## Saccharomyces cerevisiae TFC4 – Transcription factor tau 131 kDa subunit

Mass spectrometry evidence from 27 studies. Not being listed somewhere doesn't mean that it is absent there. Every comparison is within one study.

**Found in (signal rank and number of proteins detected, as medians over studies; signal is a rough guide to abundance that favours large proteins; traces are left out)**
cultured cells	#2300 of 3900 (24 studies, middle half 1700 to 2600)

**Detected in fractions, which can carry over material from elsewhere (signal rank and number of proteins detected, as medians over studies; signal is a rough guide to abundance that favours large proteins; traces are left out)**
cultured cells, chromatin	#520 of 4300 (2 studies, 260 to 780)
cultured cells, mitochondria	#900 of 3000 (1 study)

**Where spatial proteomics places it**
nucleus	yeast cells

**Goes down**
Zeocin vs untreated, in wild-type cells [chromatin fraction of alpha-factor G1-arrested Saccharomyces cerevisiae cells]: 2.5× (n=3)